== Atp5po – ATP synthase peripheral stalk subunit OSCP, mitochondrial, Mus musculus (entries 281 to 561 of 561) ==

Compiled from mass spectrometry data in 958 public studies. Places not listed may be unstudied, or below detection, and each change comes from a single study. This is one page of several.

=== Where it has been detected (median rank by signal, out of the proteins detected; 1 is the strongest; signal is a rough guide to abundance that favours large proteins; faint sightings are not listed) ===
pelvis  #660 of 6100 (1 study)
NSC-34 cells  #680 of 6300 (1 study)
LSK hematopoietic stem and progenitor cells  #330 of 1500 (1 study)
plantaris muscle  #150 of 300 (1 study)
lung tumor  #620 of 5000 (2 studies, 530 to 700)
cortical astrocytes  #550 of 3900 (2 studies, 260 to 830)
KPK cells  #540 of 3700 (1 study)
T-cell blasts  #570 of 4100 (1 study)
posterior presomitic mesoderm  #780 of 7400 (1 study)
cochlea  #330 of 1300 (1 study)
muscle satellite cells  #480 of 2700 (1 study)
forearm bone  #740 of 6400 (1 study)
calvaria  #630 of 4600 (1 study)
paw skin  #780 of 6900 (2 studies, 630 to 940)
femur  #580 of 3700 (2 studies, 280 to 870)
LLC cells  #700 of 5500 (1 study)
embryonic heart ventricle  #210 of 500 (1 study)
TtT/GF cells  #420 of 2000 (1 study)
1-cell embryo  #430 of 2000 (2 studies, 240 to 620)
small mesenteric artery  #320 of 1100 (1 study)
kidney abscess (Mus musculus with Staphylococcus aureus)  #450 of 2100 (1 study)
embryo head  #850 of 7400 (1 study)
morula  #490 of 2400 (4 studies, 240 to 2100)
bone marrow stromal cells  #290 of 800 (1 study)
carotid artery  #180 of 300 (1 study)
2-cell embryo  #440 of 1800 (2 studies, 270 to 620)
oocytes  #550 of 2800 (6 studies, 480 to 1500)
spleen T cells  #610 of 3300 (1 study)
naive CD8+ T cells  #730 of 4700 (2 studies, 300 to 1200)
N9 microglia  #840 of 6300 (1 study)
liver endothelial cells  #690 of 4100 (1 study)
tail tendon  #520 of 2300 (1 study)
splenic CD4+ T cells  #450 of 1700 (1 study)
blood basophils  #690 of 3700 (1 study)
lung neutrophils  #720 of 4000 (2 studies, 310 to 1100)
oocytes and preimplantation embryos  #580 of 2600 (1 study)
induced regulatory T cells  #710 of 3800 (1 study)
RIL-175 cells  #500 of 1900 (1 study)
subcutaneous adipose tissue  #920 of 6200 (2 studies, 190 to 1600)
middle cerebral artery  #390 of 1100 (1 study)
pre-B cells  #650 of 3000 (2 studies)
B16 cells  #920 of 5600 (1 study)
bone marrow neutrophils  #750 of 3700 (4 studies, 200 to 1400)
intestinal dendritic cells  #300 of 580 (1 study)
skeletal muscle endothelial cells  #360 of 810 (1 study)
natural killer cells  #870 of 4600 (2 studies, 250 to 1500)
AML cells  #970 of 5600 (1 study)
cerebral microvessels  #620 of 2300 (1 study)
intestinal smooth muscle  #410 of 960 (1 study)
Th2 cells  #1100 of 7200 (2 studies, 780 to 1400)
retinal progenitor cells  #910 of 4700 (1 study)
cornea  #420 of 1000 (2 studies, 410 to 430)
full-grown oocytes  #760 of 3200 (2 studies, 640 to 890)
lacrimal gland  #530 of 1500 (1 study)
feces (microbial community with Mus musculus)  #390 of 750 (1 study)
neural progenitor cells  #710 of 2400 (3 studies, 410 to 1500)
cornea (Mus musculus with Homo sapiens)  #430 of 830 (1 study)
liver sinusoidal endothelial cells  #1200 of 6500 (1 study)
visceral adipose tissue  #1200 of 6300 (2 studies, 220 to 2200)
intestinal villus  #500 of 1000 (1 study)
naive CD4+ T cells  #920 of 3500 (4 studies, 310 to 2400)
type II pneumocytes  #640 of 1600 (1 study)
seminal vesicle  #390 of 560 (1 study)
hepatocellular carcinoma tumor  #570 of 1100 (1 study)
synovial fluid cells  #970 of 3100 (1 study)
E0771 cells  #1400 of 6000 (1 study)
urine  #820 of 2000 (1 study)
B16-F10 cells  #1600 of 7400 (1 study)
pancreatic ductal adenocarcinoma xenograft (Homo sapiens with Mus musculus)  #980 of 2800 (1 study)
lung endothelial cells  #560 of 900 (1 study)
saliva  #990 of 2700 (1 study)
lineage-negative bone marrow cells  #1200 of 4000 (1 study)
midbrain  #1500 of 5100 (1 study)
lung tumor-derived cells  #950 of 2000 (1 study)
dorsal root ganglion macrophages  #920 of 1900 (1 study)
ML-1 cells  #2400 of 7000 (1 study)
mini-oocytes  #2500 of 6000 (1 study)
activated CD4+ T cells  #2300 of 4600 (2 studies, 2300 to 2400)
mammary xenograft tumor (Homo sapiens with Mus musculus)  #4600 of 8100 (1 study)

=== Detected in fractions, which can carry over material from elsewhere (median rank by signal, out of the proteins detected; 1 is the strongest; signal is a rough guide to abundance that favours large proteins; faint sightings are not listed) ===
kidney tubular epithelial cells, mitochondria  #7 of 1400 (1 study)
bone marrow, membranes  #24 of 8500 (1 study)
GT1-7 cells, mitochondria  #25 of 3400 (1 study)
hippocampus, P2 membrane fraction  #24 of 2900 (1 study)
heart, mitochondria  #16 of 890 (16 studies, middle half 8 to 20)
striatum, synaptic membranes  #32 of 2700 (2 studies, 12 to 51)
heart, membranes  #38 of 3800 (2 studies, 15 to 61)
brain, mitochondria  #31 of 2400 (3 studies, 29 to 40)
GT1-7 cells, light organelle pellet  #38 of 3500 (1 study)
heart, decellularized extracellular matrix  #36 of 2600 (1 study)
prefrontal cortex, synaptic membranes  #44 of 3100 (1 study)
cerebral cortex, synaptosomes  #61 of 4800 (3 studies, 23 to 170)
Engelbreth-Holm-Swarm sarcoma, extracellular matrix  #36 of 1600 (1 study)
small intestinal epithelial cells, membranes  #78 of 6400 (1 study)
hippocampus, synaptosomes  #68 of 3900 (6 studies, 22 to 220)
inferior colliculus, synaptosome-enriched P2 fraction  #81 of 4700 (1 study)
kidney, mitochondria  #40 of 1100 (2 studies, 40 to 41)
striatum, synaptic mitochondria  #39 of 1000 (1 study)
brain, mitochondrial-derived vesicles  #23 of 330 (1 study)
synaptosomes  #62 of 2300 (2 studies, 57 to 68)
intestinal organoids, mitochondria  #69 of 2700 (1 study)
skeletal muscle, soluble fraction  #77 of 3100 (1 study)
cerebellum, synaptic membranes  #77 of 3000 (1 study)
kidney, nuclear extract  #120 of 7200 (1 study)
liver, membranes  #85 of 3500 (1 study)
skeletal muscle, mitochondria  #27 of 340 (3 studies, 18 to 42)
brown adipocytes, mitochondria  #85 of 3200 (1 study)
brain and spinal cord, myelin  #100 of 4400 (1 study)
liver, mitochondria  #63 of 1600 (9 studies, middle half 52 to 65)
cerebellar neurons, axons  #58 of 1100 (1 study)
hepatic stellate cells, membranes  #110 of 3900 (1 study)
kidney, extracted fraction  #88 of 2300 (1 study)
skeletal muscle, insoluble fraction  #81 of 1800 (1 study)
hippocampus, autophagic vesicles  #86 of 1800 (1 study)
brain, synaptic vesicles  #120 of 3100 (1 study)
hippocampus, synaptic membranes  #120 of 2900 (1 study)
splenic dendritic cells, intracellular compartment  #82 of 1500 (1 study)
gastrocnemius muscle, soluble fraction  #140 of 4300 (1 study)
retina photoreceptor segments, photoreceptor segments  #120 of 3000 (1 study)
retina, membranes  #110 of 2600 (2 studies, 89 to 140)
skeletal muscle, myofibrillar fraction  #80 of 1100 (1 study)
embryonic stem cells, nucleus  #200 of 6700 (1 study)
striatum, synaptosomes  #160 of 4300 (2 studies, 110 to 210)
frontal cortex, synaptosomes  #140 of 3000 (1 study)
Neuro-2a cells, soluble fraction  #94 of 1300 (1 study)
sciatic nerve, myelin  #84 of 1000 (1 study)
Matrigel, extracellular matrix  #59 of 460 (1 study)
liver, cytoplasm  #230 of 6600 (1 study)
liver, nuclear extract  #230 of 6500 (1 study)
cerebral cortex, synaptoneurosomes  #210 of 5500 (2 studies, 82 to 340)
stem cells, chromatin  #190 of 4300 (1 study)
embryonic stem cells, nuclear extract  #180 of 3800 (1 study)
cerebral cortex, synaptic membranes  #100 of 1100 (1 study)
neocortex, 80S ribosomes  #160 of 2200 (1 study)
brain, synaptoneurosomes  #220 of 4300 (1 study)
cortical neurons, axons  #120 of 1100 (1 study)
brain, myelin  #91 of 640 (5 studies, 71 to 210)
heart left ventricle, soluble fraction  #230 of 3800 (1 study)
neocortex, polysomes  #170 of 2000 (1 study)
heart, integral membranes  #130 of 1100 (1 study)
brain, membranes  #250 of 3900 (3 studies, 36 to 300)
cerebral cortex, cytosol  #370 of 8200 (1 study)
skeletal muscle, integral membranes  #140 of 1100 (1 study)
embryonic fibroblasts, membranes  #250 of 3700 (1 study)
cortical neuron soma, soma  #330 of 5800 (1 study)
brain, synaptosomes  #180 of 1800 (1 study)
cerebral cortex, synaptic fraction  #180 of 1700 (1 study)
MC3T3-E1 cells, matrix vesicles  #190 of 1600 (1 study)
brain microvessels, microvascular fragments  #440 of 9100 (1 study)
primary hepatocytes, insoluble fraction  #220 of 2200 (1 study)
lung, nuclear extract  #440 of 7400 (1 study)
C2C12 cells, cytoplasm  #430 of 6900 (1 study)
4T1 cells, big extracellular vesicles  #130 of 620 (1 study)
striatum synaptosomes, synaptosomes  #270 of 2500 (1 study)
brown adipose tissue, mitochondria  #180 of 1100 (7 studies, 120 to 210)
spinal cord, insoluble fraction  #340 of 3800 (1 study)
hippocampus, FACS-sorted mossy fiber synaptosomes  #270 of 2400 (1 study)
striatum, crude synaptosomes  #170 of 830 (1 study)
E0771 LM2 cells, plasma membrane  #350 of 3300 (1 study)
iKras PDAC cells, OOPS organic phase  #320 of 2600 (1 study)
cortical neuron neurites, neurites  #420 of 4500 (1 study)
tail tendon, soluble fraction  #350 of 2600 (1 study)
spleen, integral membranes  #330 of 2200 (1 study)
gonadal white adipocytes, culture medium  #580 of 6900 (1 study)
embryonic fibroblasts, chromatin gradient fraction 2  #320 of 1900 (1 study)
pancreas, extracellular matrix-enriched fraction  #260 of 1200 (1 study)
mesothelial cells, membranes  #590 of 6000 (1 study)
splenic dendritic cells, plasma membrane  #300 of 1400 (1 study)
RAW264.7 cells, phagosomes  #430 of 2800 (1 study)
kidney, integral membranes  #360 of 1700 (1 study)
forebrain, integral membranes  #390 of 1900 (1 study)
lung, integral membranes  #410 of 2200 (1 study)
brain, nucleus  #490 of 3100 (1 study)
macrophages, ribosomes  #350 of 1400 (1 study)
bone marrow-derived macrophages, phagosomes  #480 of 2100 (1 study)
testis, 80S ribosomes  #390 of 1400 (1 study)
urinary bladder, integral membranes  #460 of 1800 (1 study)
pancreas, soluble fraction  #730 of 4000 (1 study)
primary myoblasts, cytoplasm  #740 of 3800 (1 study)
intestine, integral membranes  #550 of 1900 (1 study)
embryonic stem cells, cytosol  #730 of 3300 (1 study)
cortical neurons, membranes  #570 of 1900 (1 study)
liver, nucleus  #700 of 2800 (1 study)
C2C12 cells, nucleus  #1000 of 5800 (1 study)
primary hepatocytes, culture medium  #800 of 2900 (1 study)
retina outer nuclear layer, outer nuclear layer  #910 of 3200 (1 study)
small intestinal epithelial cells, cytosol  #1100 of 4900 (1 study)

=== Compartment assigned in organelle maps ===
mitochondrion  cortical neurons, primary neurons, liver, E14TG2a cells, RAW264.7 cells

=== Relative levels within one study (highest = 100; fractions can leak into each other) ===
heart mitochondria 100, kidney mitochondria 38, liver mitochondria 32, brown adipose tissue mitochondria 8
right ventricle 100, left ventricle 92, right atrium 41, left atrium 41
heart 100, skeletal muscle 48, kidney 47, cerebellum 43, down to spleen 26
kidney 100, lung 33, thymus 6, spleen 6
brain nucleus 100, liver nucleus 55, brain pericentric heterochromatin 24, liver pericentric heterochromatin 7
skeletal muscle 100, muscle-tendon junction 67, tendon 26
heart 100, skeletal muscle 35, brain 23, kidney 17, down to small intestine 3
dorsal spinal cord 100, dorsal root ganglion 46, sciatic nerve 35, paw skin 13
fractions of 4T1 cells: 2800 g pellet 100, blebbisomes 87, motile vesicles 49, large extracellular vesicles 19, down to small extracellular vesicles 1

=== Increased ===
blastocysts from C57BL/6J female x PWK/PhJ male mice, cultured in vitro from 8-cell embryos vs full-grown oocytes of C57BL/6J female mice; blastocyst vs full-grown oocyte: 3x (n=2)
brain of C57BL/6J mice; 4 weeks vs 1 week of age: 3x (n=9)
C2C12 mouse myoblast cells; Zbed6 knockout vs wild type: 1.6x
decellularized extracellular matrix of colon from mice; DSS colitis day 38 vs healthy: 2.5x (n=5)
decellularized extracellular matrix of colon from mice; DSS colitis day 80 vs healthy: 4.2x (n=5)
mouse embryonic fibroblasts and early iPSC colonies during reprogramming with Yamanaka factors; CYLD-deficient vs wild-type, day 3 of reprogramming: 1.8x (n=3)
mouse embryonic fibroblasts and early iPSC colonies during reprogramming with Yamanaka factors; CYLD-deficient vs wild-type, day 4 of reprogramming: 1.8x (n=3)
immortalized mouse embryonic fibroblasts; Clpp knockout plus Lonp1 knockdown vs control: 1.5x (n=3)
gastrocnemius muscle of adult male mice; COX10 knockout vs wild type: 2.7x (n=3)
kidney of C57BL/6J mice; 4 weeks vs 1 week of age: 2.8x (n=10)
liver of female Lal-/- (lysosomal acid lipase-deficient) mice; lanifibranor (30 mg/kg, 21 days) vs vehicle: 1.8x (n=4)
mouse lung tumor-derived cells expressing Eml4-Alk variant 1; alectinib vs DMSO: 4.3x (n=4)
mouse embryonic fibroblast (MEF) cells; osmotic stress (sucrose 450 mosm/L, 24 h) vs control medium, both mock transfected: 1.7x (n=5)
sorted male germ cells from mouse testis; zygotene vs leptotene spermatocytes: 1.6x (n=3)
splenic B cells from adult C57BL/6J mice; fluvastatin pre-treatment vs none, both LPS + IL-4 in cholesterol-free medium: 1.6x (n=4)
subcutaneous white adipose tissue of male C57BL/6J mice; cold (5 °C) vs thermoneutral (30 °C), 3 weeks: 2.1x (n=5)

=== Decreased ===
3T3-L1 adipocytes differentiated in culture; Lactobacillus reuteri lysate vs untreated, day 8 of differentiation: 1.5x (n=4)
primary B cells from mouse lymph nodes; activated vs naive: 7.5x (n=3)
bone marrow-derived macrophages from C57BL/6 mice differentiated in culture with M-CSF; PGN4.9 nanoadjuvant vs no nanoadjuvant, in IL-4-polarised macrophages: 3.4x (n=3)
mouse C2C12 myoblast cells; Psme3 siRNA vs control luciferase siRNA: 1.6x (n=2)
naive CD4 T cells sorted from lymph nodes of mice; Cct8 knockout vs wild type, resting: 1.7x (n=3)
EpCAM+ colonic epithelial cells sorted from distal colon of C57BL/6 mice; wild-type C. rodentium-attached cells (6 dpi) vs uninfected: 1.5x (n=3)
in vitro activated cytotoxic T lymphocytes from mouse, maintained in IL-2; Usp30 knockout vs wild type, IL-2 maintained: 3.7x (n=4)
in vitro activated cytotoxic T lymphocytes from mouse, maintained in IL-2; Usp30 knockout vs wild type, both restimulated with anti-CD3 for 4.5 h: 3.5x (n=4)
in vitro activated cytotoxic T lymphocytes from mouse, maintained in IL-2; Usp30 knockout vs wild type, both restimulated with anti-CD3 for 4.5 h plus cycloheximide: 4.2x (n=4)
ribosome-associated proteins enriched by RAPIDASH from mouse E14 embryonic stem cells vs ribosome-containing sucrose cushion pellet from mouse E14 embryonic stem cells; RAPIDASH eluate vs sucrose cushion pellet: 2.5x (n=3)
epididymal visceral white adipose tissue of mice; 4 weeks high-fat diet then 4 weeks chow vs 8 weeks regular chow: 1.6x (n=5)
heart tissue of mice; heterozygous Chchd10 mutant knock-in vs wild type: 2.4x (n=4)
Percoll-purified mitochondria from hearts of mice; Lrpprc knockout vs control: 1.9x (n=3)
hippocampus of adult male C57BL/6 mice; chronic restraint stress vs no stress, both on Western diet: 2.4x (n=8)
immortalized bone-marrow-derived macrophages from mice; Pam3CSK4 priming then transfected lipid IVa vs untreated: 1.9x (n=3)
intestinal epithelial cells isolated from the colon of mice; wild-type Citrobacter rodentium infection vs uninfected: 1.3x (n=2)
kidney of adult mice; unilateral ureteral obstruction vs sham operation: 4x (n=5)
left ventricle of adult mice; high-fat diet, L-NAME and chronic hypoxia vs standard chow diet: 1.9x (n=5)
left ventricle of adult mice; chronic hypoxia added to high-fat diet and L-NAME vs high-fat diet and L-NAME alone: 1.9x (n=5)
whole lenses of postnatal day 30 C57BL/6J mice vs whole lenses of postnatal day 1 C57BL/6J mice; postnatal day 30 vs postnatal day 1, wild type: 1.3x (n=3)
mitochondria isolated from liver of adult C3H/HeJ mice; DEN-induced tumor vs nontumor tissue of DEN-treated mice: 1.5x (n=9)
liver of C57BL/6N-background mice; Apc/Smad4 intestinal cancer cachexia vs wild-type littermates, males: 1.4x (n=2)
liver of BALB/c nude mice; SEKI melanoma xenograft cachexia vs tumour-free controls, females: 1.4x (n=2)
liver of male C57BL/6 mice; CCl4 vs olive oil control: 1.3x (n=3)
cytoplasmic fraction of livers from 3-month-old C57BL/6 mice; hepatocyte-specific Atg7 knockout vs control: 2.1x
cytoplasmic fraction of livers from 3-month-old C57BL/6 mice; hepatocyte Atg7 knockout with p62 S351A vs control: 2x
matrix vesicles isolated from extracellular matrix of MC3T3-E1 mouse osteoblast cultures; day 21 vs day 7 of osteogenic differentiation: 2.9x (n=3)
oocyte-like cells (mini-oocytes) induced in culture from mouse embryonic stem cells vs fully grown oocytes collected from ovaries of mice; 4F mini-oocytes (day 21) vs in vivo fully grown oocytes: 5x (n=3)
mouse NIH-3T3 fibroblasts; valinomycin vs vehicle: 2.9x (n=3)
oocytes isolated from mouse ovaries; postnatal day 5 vs day 2: 1.7x (n=6)
right ventricle of mice; Pkp2 conditional knockout vs control: 1.6x (n=5)
superior mesenteric artery of 14-week-old mice; smooth muscle-specific LRP1 knockout vs wild type: 1.6x (n=4)

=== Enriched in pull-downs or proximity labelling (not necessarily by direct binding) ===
APEX2 proximity-labelling streptavidin pull-downs from mouse C2C12 myoblasts; Twinkle-APEX2 vs empty vector: 2.3x (n=3)
APEX2 proximity-labelling streptavidin pull-downs from mouse C2C12 myoblasts; Twinkle-K320E-APEX2 vs empty vector: 3.7x (n=3)
BiCAP GFP-trap pull-downs of FAM134B1-Venus fragment complexes from C2C12 myotubes; doxycycline-induced V2 complementation vs no doxycycline: 2.2x (n=4)
BiCAP GFP-trap pull-downs of FAM134B1-Venus fragment complexes from C2C12 myotubes; FAM134B1/FAM134B2 complex pull-down vs uninduced control: 4x (n=4)
Strep-Tactin pull-downs from short-term expanded primary CD4+ T cells of mice; CD5-OST pull-down vs wild-type control pull-down, not stimulated: 2.7x (n=3)
affinity pull-downs from cultured mouse cells; TUBA4A pull-down vs GFP alone: 2.3x (n=8)
immunoprecipitates from wild-type E16.5 foetal testes of mice; anti-TPR IP vs control rabbit serum IP: 2x (n=3)
anti-FLAG pull-downs from hippocampus of P150 mice; PSD95-FLAG pull-down vs no-FLAG control: 5.9x (n=3)
streptavidin pull-downs of mitochondrial proximity-labeled proteins from dissociated kidney cells of healthy C57BL/6 mice; photocatalyst CAT-S labeling vs no-catalyst control: 2.1x (n=3)
anti-CerS2 immunoprecipitates from liver of mice; anti-CerS2 immunoprecipitation from wild-type vs CerS2-null liver: 2.9x (n=9)
ChIP pull-downs of crosslinked chromatin from mouse liver; TRF2 ChIP vs IgG ChIP: quantified only in TRF2 ChIP (n=4)
anti-HA pull-downs from IFN-γ-stimulated mGBP2-knockout mouse embryonic fibroblasts; HA-mGBP2 pull-down vs empty vector pull-down, both infected with Toxoplasma gondii ME49 for 2 h: 2.5x (n=5)
nucleic acid affinity pull-downs from lysates of mouse RAW 264.7 macrophages; 5' triphosphate ssRNA vs 5' hydroxyl ssRNA: 72x (n=4)
nucleic acid affinity pull-downs from lysates of mouse RAW 264.7 macrophages; 5' triphosphate dsRNA vs 5' hydroxyl dsRNA: quantified only in dsRNA-PPP (n=4)

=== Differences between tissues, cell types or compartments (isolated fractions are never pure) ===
Mus musculus 4T1 cells; big EVs vs small EVs: quantified only in big EVs (n=3)
extracellular vesicles from mouse 4T1 breast cancer cells; MoVes vs small EVs: 73x higher (n=3)
extracellular vesicles from mouse 4T1 breast cancer cells; MoVes vs large EVs: 2.2x higher (n=3)
Mus musculus; dorsal spinal cord vs dorsal root ganglia: 2.2x higher (n=6)
FACS-sorted cells from mouse embryonic stem cell-derived gastruloids; RFP-positive vs reporter-negative cells: 1.6x higher (n=3)
Mus musculus mitochondria; heart vs brown adipose tissue: 14x higher (n=5)
Mus musculus; heart vs skeletal muscle: 2.1x higher (n=4)
laser-capture microdissected regions of mouse small intestine; crypt region (Paneth cell-enriched) vs smooth muscle: 2.8x lower (n=3)
Mus musculus nuclear extract; kidney vs liver, ZT4: 1.6x higher (n=3)
Mus musculus nuclear extract; kidney vs liver, ZT7: 3.4x higher (n=3)
Mus musculus; abscess vs cortex, 4 days post infection: 6.5x lower (n=3)
heart tissue of mice; left atrium vs left ventricle: 2.3x lower (n=3)
Mus musculus mitochondria; liver vs heart: 3.2x lower (n=5)
Mus musculus; lung vs kidney: 3.4x lower (n=3)
Mus musculus nuclear extract; lung vs liver, ZT10: 3x lower (n=3)
Mus musculus; outer nuclear layer vs photoreceptor segments, in control mice: 12x lower (n=6)
heart tissue of mice; right atrium vs right ventricle: 2.3x lower (n=3)
myosin-heavy-chain-immunolabeled, laser-microdissected skeletal muscle fibers from soleus and tibialis anterior of wild-type mice; type IIx vs type IIb fibers: 1.6x higher (n=13)
Mus musculus T-cell blasts; TIS vs parental cell lysate: 3x lower (n=3)
Mus musculus T-cell blasts; exosomes vs parental cell lysate: 4.2x lower (n=3)
Mus musculus T-cell blasts; exosomes vs parental cell lysate: 4.6x lower (n=3)
soleus muscle of mice, dissected into parts; tendon vs central muscle: 3.5x lower (n=4)
soleus muscle of mice, dissected into parts; tendon vs muscle-tendon junction: 2.5x lower (n=4)